## P2Y purinoceptor 1 (P2RY1) in Homo sapiens [P47900]

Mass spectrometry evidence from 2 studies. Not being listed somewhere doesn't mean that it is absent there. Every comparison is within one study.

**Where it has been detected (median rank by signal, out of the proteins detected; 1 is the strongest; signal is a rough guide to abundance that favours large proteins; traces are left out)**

  pancreatic islets  #3600 of 6900 (1 study)

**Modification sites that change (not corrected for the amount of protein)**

  S346 phosphorylation (P47900): CRP-XL (10 µg/ml, 5 min) vs resting — washed blood platelets from healthy adult volunteers — 1.6x lower (n=5)
  S352 phosphorylation (P47900): CRP-XL (10 µg/ml, 5 min) vs resting — washed blood platelets from healthy adult volunteers — 1.7x lower (n=5)
  S354 phosphorylation (P47900): CRP-XL (10 µg/ml, 5 min) vs resting — washed blood platelets from healthy adult volunteers — 2.7x lower (n=5)